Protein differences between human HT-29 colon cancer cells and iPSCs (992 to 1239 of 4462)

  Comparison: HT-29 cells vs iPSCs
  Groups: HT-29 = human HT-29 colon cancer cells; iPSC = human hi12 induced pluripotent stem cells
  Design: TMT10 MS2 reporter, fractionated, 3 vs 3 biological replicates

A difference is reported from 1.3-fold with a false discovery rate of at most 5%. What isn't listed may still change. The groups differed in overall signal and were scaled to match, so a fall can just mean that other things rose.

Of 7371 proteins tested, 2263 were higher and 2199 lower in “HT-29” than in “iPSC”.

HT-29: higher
gene	accession	name	fold change	same direction in
S100A13	Q99584	Protein S100-A13	3.1-fold	3/3
ABHD11	Q8NFV4	sn-1-specific diacylglycerol lipase ABHD11	3.1-fold	3/3
MOCS2	O96007	Molybdopterin synthase catalytic subunit	3.1-fold	3/3
PATJ	Q8NI35	InaD-like protein	3.1-fold	3/3
COQ9	O75208	Ubiquinone biosynthesis protein COQ9, mitochondrial	3.1-fold	3/3
DHRS1	Q96LJ7	Dehydrogenase/reductase SDR family member 1	3.1-fold	3/3
ARHGEF12	Q9NZN5	Rho guanine nucleotide exchange factor 12	3.1-fold	3/3
SLC16A7	O60669	Monocarboxylate transporter 2	3.1-fold	3/3
GAS2L1	Q99501	GAS2-like protein 1	3-fold	3/3
NIN	Q8N4C6	Ninein	3-fold	3/3
CD63	P08962	CD63 antigen	3-fold	3/3
FAM107B	Q9H098	Protein FAM107B	3-fold	3/3
XPA	P23025	DNA repair protein complementing XP-A cells	3-fold	3/3
TCIRG1	Q13488	V-type proton ATPase 116 kDa subunit a 3	3-fold	3/3
UBN1	Q9NPG3	Ubinuclein-1	3-fold	3/3
LYRM2	Q9NU23	LYR motif-containing protein 2	3-fold	3/3
TNFAIP8	O95379	Tumor necrosis factor alpha-induced protein 8	3-fold	3/3
CDK14	O94921	Cyclin-dependent kinase 14	3-fold	3/3
CASP4	P49662	Caspase-4	3-fold	3/3
VPS13D	Q5THJ4	Intermembrane lipid transfer protein VPS13D	3-fold	3/3
MACROH2A1	O75367	Core histone macro-H2A.1	3-fold	3/3
ULBP2/RAET1L/RAET1G	Q9BZM5	UL16-binding protein 2	3-fold	3/3
TRIM44	Q96DX7	Tripartite motif-containing protein 44	3-fold	3/3
DSP	P15924	Desmoplakin	3-fold	3/3
RNASEL	Q05823	2-5A-dependent ribonuclease	3-fold	3/3
ITPR3	Q14573	Inositol 1,4,5-trisphosphate-gated calcium channel ITPR3	3-fold	3/3
THEM4	Q5T1C6	Acyl-coenzyme A thioesterase THEM4	3-fold	3/3
FAM120A	Q9NZB2	Constitutive coactivator of PPAR-gamma-like protein 1	3-fold	3/3
OAS3	Q9Y6K5	2'-5'-oligoadenylate synthase 3	3-fold	3/3
TOLLIP	Q9H0E2	Toll-interacting protein	3-fold	3/3
RB1	P06400	Retinoblastoma-associated protein	3-fold	3/3
HSPG2	P98160	Basement membrane-specific heparan sulfate proteoglycan core protein	3-fold	3/3
ATP11B	Q9Y2G3	Phospholipid-transporting ATPase IF	3-fold	3/3
STXBP5	Q5T5C0	Syntaxin-binding protein 5	3-fold	3/3
UGDH	O60701	UDP-glucose 6-dehydrogenase	3-fold	3/3
HACD2	Q6Y1H2	Very-long-chain (3R)-3-hydroxyacyl-CoA dehydratase 2	3-fold	3/3
TPD52	P55327	Tumor protein D52	3-fold	3/3
MBP	P02686	Myelin basic protein	3-fold	3/3
NIT2	Q9NQR4	Omega-amidase NIT2	2.9-fold	3/3
SPR	P35270	Sepiapterin reductase	2.9-fold	3/3
SIRT2	Q8IXJ6	NAD-dependent protein deacetylase sirtuin-2	2.9-fold	3/3
TMBIM1	Q969X1	Protein lifeguard 3	2.9-fold	3/3
LYRM7	Q5U5X0	Complex III assembly factor LYRM7	2.9-fold	3/3
ADGRE5	P48960	Adhesion G protein-coupled receptor E5	2.9-fold	3/3
CHMP3	Q9Y3E7	Charged multivesicular body protein 3	2.9-fold	3/3
CENPB	P07199	Major centromere autoantigen B	2.9-fold	3/3
CDC42EP4	Q9H3Q1	Cdc42 effector protein 4	2.9-fold	3/3
PCLAF	Q15004	PCNA-associated factor	2.9-fold	3/3
ACADVL	P49748	Very long-chain specific acyl-CoA dehydrogenase, mitochondrial	2.9-fold	3/3
NAXD	Q8IW45	ATP-dependent (S)-NAD(P)H-hydrate dehydratase	2.9-fold	3/3
ACYP1	P07311	Acylphosphatase-1	2.9-fold	3/3
RASSF1	Q9NS23	Ras association domain-containing protein 1	2.9-fold	3/3
HELZ2	Q9BYK8	3'-5' exoribonuclease HELZ2	2.9-fold	3/3
DERL1	Q9BUN8	Derlin-1	2.9-fold	3/3
C5orf24	Q7Z6I8	UPF0461 protein C5orf24	2.9-fold	3/3
GRAMD1B	Q3KR37	Protein Aster-B	2.9-fold	3/3
OGFR	Q9NZT2	Opioid growth factor receptor	2.9-fold	3/3
ACBD5	Q5T8D3	Acyl-CoA-binding domain-containing protein 5	2.9-fold	3/3
OXSM	Q9NWU1	3-oxoacyl-[acyl-carrier-protein] synthase, mitochondrial	2.9-fold	3/3
AKR7A2	O43488	Aflatoxin B1 aldehyde reductase member 2	2.9-fold	3/3
ANP32B	Q92688	Acidic leucine-rich nuclear phosphoprotein 32 family member B	2.9-fold	3/3
DNPEP	Q9ULA0	Aspartyl aminopeptidase	2.9-fold	3/3
RACGAP1	Q9H0H5	Rac GTPase-activating protein 1	2.9-fold	3/3
PTPRK	Q15262	Receptor-type tyrosine-protein phosphatase kappa	2.9-fold	3/3
SPG21	Q9NZD8	Maspardin	2.9-fold	3/3
SHTN1	A0MZ66	Shootin-1	2.9-fold	3/3
COPZ1	P61923	Coatomer subunit zeta-1	2.9-fold	3/3
HNRNPUL2	Q1KMD3	Heterogeneous nuclear ribonucleoprotein U-like protein 2	2.9-fold	3/3
CMBL	Q96DG6	Carboxymethylenebutenolidase homolog	2.9-fold	3/3
LNPK	Q9C0E8	Endoplasmic reticulum junction formation protein lunapark	2.9-fold	3/3
RIPOR1	Q6ZS17	Rho family-interacting cell polarization regulator 1	2.8-fold	3/3
SERF2	P84101	Small EDRK-rich factor 2	2.8-fold	3/3
OXR1	Q8N573	Oxidation resistance protein 1	2.8-fold	3/3
ARPIN	Q7Z6K5	Arpin	2.8-fold	3/3
CD47	Q08722	Leukocyte surface antigen CD47	2.8-fold	3/3
SPINT1	O43278	Kunitz-type protease inhibitor 1	2.8-fold	3/3
FAM118A	Q9NWS6	Protein FAM118A	2.8-fold	3/3
ACSL1	P33121	Long-chain-fatty-acid--CoA ligase 1	2.8-fold	3/3
TMEM102	Q8N9M5	Transmembrane protein 102	2.8-fold	3/3
DDAH1	O94760	N(G),N(G)-dimethylarginine dimethylaminohydrolase 1	2.8-fold	3/3
VAPB	O95292	Vesicle-associated membrane protein-associated protein B/C	2.8-fold	3/3
RHBDF1	Q96CC6	Inactive rhomboid protein 1	2.8-fold	3/3
HIBADH	P31937	3-hydroxyisobutyrate dehydrogenase, mitochondrial	2.8-fold	3/3
ERBIN	Q96RT1	Erbin	2.8-fold	3/3
POLE3	Q9NRF9	DNA polymerase epsilon subunit 3	2.8-fold	3/3
AKT1S1	Q96B36	Proline-rich AKT1 substrate 1	2.8-fold	3/3
DBNL	Q9UJU6	Drebrin-like protein	2.8-fold	3/3
IGSF3	O75054	Immunoglobulin superfamily member 3	2.8-fold	3/3
LNPEP	Q9UIQ6	Leucyl-cystinyl aminopeptidase	2.8-fold	3/3
AKR7L	Q8NHP1	Aflatoxin B1 aldehyde reductase member 4	2.8-fold	3/3
C15orf40	Q8WUR7	UPF0235 protein C15orf40	2.8-fold	3/3
CCDC167	Q9P0B6	Coiled-coil domain-containing protein 167	2.8-fold	3/3
SMAP2	Q8WU79	Stromal membrane-associated protein 2	2.8-fold	3/3
SIGIRR	Q6IA17	Single Ig IL-1-related receptor	2.8-fold	3/3
LARP7	Q4G0J3	La-related protein 7	2.8-fold	3/3
SULT1A4/SULT1A3/SULT1A1	P0DMN0	Sulfotransferase 1A4	2.8-fold	3/3
C11orf54	Q9H0W9	Ester hydrolase C11orf54	2.8-fold	3/3
BAG2	O95816	BAG family molecular chaperone regulator 2	2.8-fold	3/3
EPCAM	P16422	Epithelial cell adhesion molecule	2.8-fold	3/3
INPP5K	Q9BT40	Inositol polyphosphate 5-phosphatase K	2.8-fold	3/3
CDC42EP1	Q00587	Cdc42 effector protein 1	2.7-fold	3/3
PHF20L1	A8MW92	PHD finger protein 20-like protein 1	2.7-fold	3/3
CHMP4C	Q96CF2	Charged multivesicular body protein 4c	2.7-fold	3/3
TMEM120A	Q9BXJ8	Transmembrane protein 120A	2.7-fold	3/3
TJP3	O95049	Tight junction protein ZO-3	2.7-fold	3/3
SEC22A	Q96IW7	Vesicle-trafficking protein SEC22a	2.7-fold	3/3
VAMP8	Q9BV40	Vesicle-associated membrane protein 8	2.7-fold	3/3
GSS	P48637	Glutathione synthetase	2.7-fold	3/3
FN3KRP	Q9HA64	Ketosamine-3-kinase	2.7-fold	3/3
ERMP1	Q7Z2K6	Endoplasmic reticulum metallopeptidase 1	2.7-fold	3/3
MAN2A2	P49641	Alpha-mannosidase 2x	2.7-fold	3/3
PRKAA1	Q13131	5'-AMP-activated protein kinase catalytic subunit alpha-1	2.7-fold	3/3
ZDHHC5	Q9C0B5	Palmitoyltransferase ZDHHC5	2.7-fold	3/3
AZGP1	P25311	Zinc-alpha-2-glycoprotein	2.7-fold	3/3
MAN1A1	P33908	Mannosyl-oligosaccharide 1,2-alpha-mannosidase IA	2.7-fold	3/3
CHMP2A	O43633	Charged multivesicular body protein 2a	2.7-fold	3/3
HS2ST1	Q7LGA3	Heparan sulfate 2-O-sulfotransferase 1	2.7-fold	3/3
FARP2	O94887	FERM, ARHGEF and pleckstrin domain-containing protein 2	2.7-fold	3/3
ABCB8	Q9NUT2	Mitochondrial potassium channel ATP-binding subunit	2.7-fold	3/3
RHOG	P84095	Rho-related GTP-binding protein RhoG	2.7-fold	3/3
ATP1B1	P05026	Sodium/potassium-transporting ATPase subunit beta-1	2.7-fold	3/3
UTP23	Q9BRU9	rRNA-processing protein UTP23 homolog	2.7-fold	3/3
IFIH1	Q9BYX4	Interferon-induced helicase C domain-containing protein 1	2.7-fold	3/3
BCAM	P50895	Basal cell adhesion molecule	2.7-fold	3/3

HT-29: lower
gene	accession	name	fold change	same direction in
PSAT1	Q9Y617	Phosphoserine aminotransferase	3.2-fold	3/3
CHST14	Q8NCH0	Carbohydrate sulfotransferase 14	3.2-fold	3/3
DOCK4	Q8N1I0	Dedicator of cytokinesis protein 4	3.2-fold	3/3
VASH2	Q86V25	Tubulinyl-Tyr carboxypeptidase 2	3.2-fold	3/3
ELP2	Q6IA86	Elongator complex protein 2	3.2-fold	3/3
BAG4	O95429	BAG family molecular chaperone regulator 4	3.2-fold	3/3
KRT7	P08729	Keratin, type II cytoskeletal 7	3.2-fold	3/3
SMYD5	Q6GMV2	Protein-lysine N-trimethyltransferase SMYD5	3.2-fold	3/3
RNF138	Q8WVD3	E3 ubiquitin-protein ligase RNF138	3.2-fold	3/3
TIMM8B	Q9Y5J9	Mitochondrial import inner membrane translocase subunit Tim8 B	3.1-fold	3/3
FHL3	Q13643	Four and a half LIM domains protein 3	3.1-fold	3/3
LYN	P07948	Tyrosine-protein kinase Lyn	3.1-fold	3/3
MID1	O15344	E3 ubiquitin-protein ligase Midline-1	3.1-fold	3/3
FAM241B	Q96D05	Protein FAM241B	3.1-fold	3/3
PDK3	Q15120	[Pyruvate dehydrogenase (acetyl-transferring)] kinase isozyme 3, mitochondrial	3.1-fold	3/3
CTSV	O60911	Cathepsin L2	3.1-fold	3/3
CYP51A1	Q16850	Lanosterol 14-alpha demethylase	3.1-fold	3/3
DBNDD1	Q9H9R9	Dysbindin domain-containing protein 1	3.1-fold	3/3
SOX13	Q9UN79	Transcription factor SOX-13	3.1-fold	3/3
KDM4A	O75164	Lysine-specific demethylase 4A	3.1-fold	3/3
PANK1	Q8TE04	Pantothenate kinase 1	3.1-fold	3/3
TERF1	P54274	Telomeric repeat-binding factor 1	3.1-fold	3/3
SPECC1L	Q69YQ0	Cytospin-A	3.1-fold	3/3
ORAI1	Q96D31	Calcium release-activated calcium channel protein 1	3.1-fold	3/3
MICAL1	Q8TDZ2	[F-actin]-monooxygenase MICAL1	3.1-fold	3/3
USP11	P51784	Ubiquitin carboxyl-terminal hydrolase 11	3.1-fold	3/3
PDK2	Q15119	[Pyruvate dehydrogenase (acetyl-transferring)] kinase isozyme 2, mitochondrial	3.1-fold	3/3
MRI1	Q9BV20	Methylthioribose-1-phosphate isomerase	3-fold	3/3
TSPAN6	O43657	Tetraspanin-6	3-fold	3/3
LMO4	P61968	LIM domain transcription factor LMO4	3-fold	3/3
CPPED1	Q9BRF8	Serine/threonine-protein phosphatase CPPED1	3-fold	3/3
ARL2	P36404	ADP-ribosylation factor-like protein 2	3-fold	3/3
P3H1	Q32P28	Prolyl 3-hydroxylase 1	3-fold	3/3
KDM5B	Q9UGL1	Lysine-specific demethylase 5B	3-fold	3/3
IDH1	O75874	Isocitrate dehydrogenase [NADP] cytoplasmic	3-fold	3/3
OAT	P04181	Ornithine aminotransferase, mitochondrial	3-fold	3/3
CLIC4	Q9Y696	Chloride intracellular channel protein 4	3-fold	3/3
CAMK1D	Q8IU85	Calcium/calmodulin-dependent protein kinase type 1D	3-fold	3/3
FKBP10	Q96AY3	Peptidyl-prolyl cis-trans isomerase FKBP10	3-fold	3/3
UBLCP1	Q8WVY7	Ubiquitin-like domain-containing CTD phosphatase 1	3-fold	3/3
SLC25A29	Q8N8R3	Mitochondrial basic amino acids transporter	3-fold	3/3
ACSS2	Q9NR19	Acetyl-coenzyme A synthetase, cytoplasmic	3-fold	3/3
MTX3	Q5HYI7	Metaxin-3	3-fold	3/3
ARHGEF40	Q8TER5	Rho guanine nucleotide exchange factor 40	3-fold	3/3
FUS	P35637	RNA-binding protein FUS	3-fold	3/3
SESTD1	Q86VW0	SEC14 domain and spectrin repeat-containing protein 1	3-fold	3/3
ABRACL	Q9P1F3	Costars family protein ABRACL	3-fold	3/3
APOD	P05090	Apolipoprotein D	3-fold	3/3
SNURF	Q9Y675	SNRPN upstream reading frame protein	3-fold	3/3
SKA3	Q8IX90	Spindle and kinetochore-associated protein 3	3-fold	3/3
RAB28	P51157	Ras-related protein Rab-28	2.9-fold	2/2
CARD11	Q9BXL7	Caspase recruitment domain-containing protein 11	2.9-fold	3/3
TRO	Q12816	Trophinin	2.9-fold	3/3
PASK	Q96RG2	PAS domain-containing serine/threonine-protein kinase	2.9-fold	3/3
DAPK1	P53355	Death-associated protein kinase 1	2.9-fold	3/3
EXOC6B	Q9Y2D4	Exocyst complex component 6B	2.9-fold	3/3
RBX1	P62877	E3 ubiquitin-protein ligase RBX1	2.9-fold	3/3
SNRPE	P62304	Small nuclear ribonucleoprotein E	2.9-fold	2/2
SMARCA1	P28370	SWI/SNF-related matrix-associated actin-dependent regulator of chromatin subfamily A member 1	2.9-fold	3/3
ALG6	Q9Y672	Dolichyl pyrophosphate Man9GlcNAc2 alpha-1,3-glucosyltransferase	2.9-fold	3/3
CCN2	P29279	CCN family member 2	2.9-fold	3/3
PSIP1	O75475	PC4 and SFRS1-interacting protein	2.9-fold	3/3
FMNL2	Q96PY5	Formin-like protein 2	2.9-fold	3/3
TECPR2	O15040	Tectonin beta-propeller repeat-containing protein 2	2.9-fold	3/3
CYP20A1	Q6UW02	Cytochrome P450 20A1	2.9-fold	3/3
COX18	Q8N8Q8	Cytochrome c oxidase assembly protein COX18, mitochondrial	2.9-fold	3/3
BPHL	Q86WA6	Serine hydrolase BPHL	2.9-fold	3/3
FKBP7	Q9Y680	Peptidyl-prolyl cis-trans isomerase FKBP7	2.9-fold	3/3
ESPL1	Q14674	Separin	2.9-fold	3/3
FNBP1	Q96RU3	Formin-binding protein 1	2.9-fold	3/3
ITSN1	Q15811	Intersectin-1	2.8-fold	3/3
FKBP14	Q9NWM8	Peptidyl-prolyl cis-trans isomerase FKBP14	2.8-fold	3/3
EPHA4	P54764	Ephrin type-A receptor 4	2.8-fold	3/3
HMGXB4	Q9UGU5	HMG domain-containing protein 4	2.8-fold	3/3
ISCA2	Q86U28	Iron-sulfur cluster assembly 2 homolog, mitochondrial	2.8-fold	3/3
CDC7	O00311	Cell division cycle 7-related protein kinase	2.8-fold	3/3
PATZ1	Q9HBE1	POZ-, AT hook-, and zinc finger-containing protein 1	2.8-fold	3/3
EIF4E3	Q8N5X7	Eukaryotic translation initiation factor 4E type 3	2.8-fold	3/3
FLVCR1	Q9Y5Y0	Choline/ethanolamine transporter FLVCR1	2.8-fold	3/3
ARK2N	Q96B23	Protein ARK2N	2.8-fold	3/3
FYTTD1	Q96QD9	UAP56-interacting factor	2.8-fold	3/3
SNAPC1	Q16533	snRNA-activating protein complex subunit 1	2.8-fold	3/3
GPR89B/GPR89A	P0CG08	Golgi pH regulator B	2.8-fold	3/3
CUEDC2	Q9H467	CUE domain-containing protein 2	2.8-fold	3/3
PSRC1	Q5T2Z1	Proline and serine rich coiled-coil 1	2.8-fold	3/3
TAMM41	Q96BW9	Phosphatidate cytidylyltransferase, mitochondrial	2.8-fold	3/3
MEX3D	Q86XN8	RNA-binding protein MEX3D	2.8-fold	3/3
RGPD8	O14715	RANBP2-like and GRIP domain-containing protein 8	2.8-fold	3/3
DLGAP5	Q15398	Disks large-associated protein 5	2.8-fold	3/3
CCNE1	P24864	G1/S-specific cyclin-E1	2.8-fold	3/3
PRORP	O15091	Mitochondrial ribonuclease P catalytic subunit	2.8-fold	3/3
SEPHS1	P49903	Selenide, water dikinase 1	2.8-fold	3/3
HSD17B7	P56937	3-keto-steroid reductase/17-beta-hydroxysteroid dehydrogenase 7	2.8-fold	3/3
IGSF8	Q969P0	Immunoglobulin superfamily member 8	2.7-fold	3/3
PHYH	O14832	Phytanoyl-CoA dioxygenase, peroxisomal	2.7-fold	3/3
MAPRE2	Q15555	Microtubule-associated protein RP/EB family member 2	2.7-fold	3/3
ZNF195	O14628	Zinc finger protein 195	2.7-fold	3/3
SCPEP1	Q9HB40	Retinoid-inducible serine carboxypeptidase	2.7-fold	3/3
PSEN1	P49768	Presenilin-1	2.7-fold	3/3
MAP1LC3B/MAP1LC3B2	Q9GZQ8	Microtubule-associated protein 1 light chain 3 beta	2.7-fold	3/3
MCUB	Q9NWR8	Calcium uniporter regulatory subunit MCUb, mitochondrial	2.7-fold	3/3
N4BP2	Q86UW6	NEDD4-binding protein 2	2.7-fold	3/3
ANTXR1	Q9H6X2	Anthrax toxin receptor 1	2.7-fold	3/3
FARS2	O95363	Phenylalanine--tRNA ligase, mitochondrial	2.7-fold	3/3
ZFYVE9	O95405	Zinc finger FYVE domain-containing protein 9	2.7-fold	3/3
MB21D2	Q8IYB1	Nucleotidyltransferase MB21D2	2.7-fold	3/3
SOX4	Q06945	Transcription factor SOX-4	2.7-fold	3/3
MRS2	Q9HD23	Magnesium transporter MRS2 homolog, mitochondrial	2.7-fold	3/3
PMS1	P54277	PMS1 protein homolog 1	2.7-fold	3/3
MEX3C	Q5U5Q3	RNA-binding E3 ubiquitin-protein ligase MEX3C	2.7-fold	3/3
HMGCS1	Q01581	Hydroxymethylglutaryl-CoA synthase, cytoplasmic	2.7-fold	3/3
ID3	Q02535	DNA-binding protein inhibitor ID-3	2.7-fold	3/3
MACF1	H3BQK9	Microtubule actin crosslinking factor 1	2.7-fold	3/3
MIS18A	Q9NYP9	Protein Mis18-alpha	2.7-fold	3/3
DUSP23	Q9BVJ7	Dual specificity protein phosphatase 23	2.7-fold	3/3
ABRAXAS1	Q6UWZ7	BRCA1-A complex subunit Abraxas 1	2.7-fold	3/3
GLMN	Q92990	Glomulin	2.7-fold	3/3
RTN4	Q9NQC3	Reticulon-4	2.7-fold	3/3
PCM1	Q15154	Pericentriolar material 1 protein	2.7-fold	3/3
HEATR5A	Q86XA9	HEAT repeat-containing protein 5A	2.7-fold	3/3
MGST3	O14880	Glutathione S-transferase 3, mitochondrial	2.7-fold	3/3
AK4	P27144	Adenylate kinase 4, mitochondrial	2.7-fold	3/3
HSPA13	P48723	Heat shock 70 kDa protein 13	2.7-fold	3/3
ARF4	P18085	ADP-ribosylation factor 4	2.7-fold	3/3